Title: TUBA1A (Tubulin alpha chain) in Equus caballus

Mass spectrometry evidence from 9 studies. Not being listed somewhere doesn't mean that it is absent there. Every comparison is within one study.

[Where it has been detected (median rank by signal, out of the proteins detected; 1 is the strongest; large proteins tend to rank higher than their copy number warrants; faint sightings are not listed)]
• endometrium  rank 27 of 2000 (1 study)
• uterine fluid  rank 25 of 360 (1 study)
• articular cartilage  rank 85 of 3000 (1 study)
• superficial digital flexor tendon  rank 120 of 4600 (1 study)
• common digital extensor tendon  rank 120 of 3800 (1 study)
• deep digital flexor tendon  rank 130 of 3900 (1 study)
• synovial fluid  rank 53 of 670 (1 study)
• yolk sac fluid  rank 70 of 660 (1 study)
• right ventricle  rank 340 of 4600 (1 study)
• right atrium  rank 310 of 3900 (2 studies, 240 to 380)
• left atrium  rank 340 of 3800 (2 studies, 240 to 430)
• left ventricle  rank 460 of 3600 (2 studies, 290 to 640)

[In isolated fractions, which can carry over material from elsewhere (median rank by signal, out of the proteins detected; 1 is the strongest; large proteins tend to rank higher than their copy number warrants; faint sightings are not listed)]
• superficial digital flexor tendon, interfascicular matrix  rank 24 of 370 (1 study)
• superficial digital flexor tendon, fascicles  rank 25 of 230 (1 study)
• synovial fluid, depleted of abundant proteins  rank 70 of 280 (1 study)